# Dihydrolipoyllysine-residue succinyltransferase component of 2-oxoglutarate dehydrogenase complex, mitochondrial (APZ42_011457), Daphnia magna

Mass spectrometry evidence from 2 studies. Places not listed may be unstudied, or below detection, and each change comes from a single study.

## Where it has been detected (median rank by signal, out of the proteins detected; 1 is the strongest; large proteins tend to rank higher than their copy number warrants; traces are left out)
  whole body	no. 310 of 4400 (1 study)
  gut	no. 480 of 5000 (1 study)
  whole organism	no. 710 of 2300 (1 study)